Hin1, Harpin induced gene 1 homolog, Oryza sativa

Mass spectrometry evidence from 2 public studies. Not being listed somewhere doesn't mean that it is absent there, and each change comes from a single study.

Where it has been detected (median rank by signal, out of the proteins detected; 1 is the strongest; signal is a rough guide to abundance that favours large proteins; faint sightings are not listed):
- leaf [rank 4800 of 10000 (1 study)]

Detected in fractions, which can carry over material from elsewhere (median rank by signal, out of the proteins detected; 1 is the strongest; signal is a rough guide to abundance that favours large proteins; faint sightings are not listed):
- leaf, plasma membrane [rank 91 of 2000 (1 study)]
- etiolated seedling, plasma membrane [rank 100 of 1500 (1 study)]
- leaf sheath, plasma membrane [rank 120 of 1900 (1 study)]